Sus scrofa NHLRC2 (NHL repeat containing 2)

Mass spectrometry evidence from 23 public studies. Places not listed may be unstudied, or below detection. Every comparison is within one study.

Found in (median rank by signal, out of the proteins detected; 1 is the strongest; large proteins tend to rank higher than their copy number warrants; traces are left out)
* left atrium [rank 500 of 5200 (1 study)]
* right ventricle [rank 490 of 5000 (1 study)]
* left ventricle [rank 500 of 5000 (1 study)]
* right atrium [rank 540 of 5200 (1 study)]
* skeletal muscle [rank 490 of 3000 (1 study)]
* heart left ventricle [rank 630 of 2400 (2 studies, 580 to 690)]
* lung [rank 1000 of 4200 (2 studies, 970 to 1000)]
* lung [rank 810 of 2800 (2 studies, 220 to 1400)]
* pancreas [rank 1300 of 6500 (2 studies, 1000 to 1600)]
* heart [rank 820 of 2400 (1 study)]
* longissimus dorsi muscle [rank 1200 of 5100 (1 study)]
* fermented sausage (Sus scrofa with Lactococcus lactis) [rank 800 of 1900 (1 study)]
* lung lower lobe [rank 1100 of 3200 (1 study)]
* pancreatic ductal organoids [rank 1800 of 8300 (1 study)]
* granulosa cells [rank 1300 of 3700 (2 studies, 1200 to 1300)]
* lung upper lobe [rank 1100 of 2900 (1 study)]
* anterior pituitary cells [rank 1900 of 6400 (1 study)]
* stomach fundus [rank 1300 of 2400 (1 study)]
* airway leukocytes [rank 1400 of 2400 (1 study)]
* liver [rank 2100 of 5600 (1 study)]
* duodenum [rank 1800 of 3500 (1 study)]
* jejunum [rank 1900 of 3500 (1 study)]
* endometrium [rank 2400 of 5100 (1 study)]
* ileum [rank 2200 of 3300 (1 study)]
* kidney [rank 2300 of 3300 (1 study)]
* caudate nucleus [rank 2800 of 5100 (1 study)]
* cecum [rank 2400 of 3500 (1 study)]
* cerebral cortex [rank 2800 of 4600 (1 study)]

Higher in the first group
* 6 months vs 0 months old, small-body Lijiang pigs — longissimus dorsi muscle of small-body Lijiang pigs — 1.6× (n=3)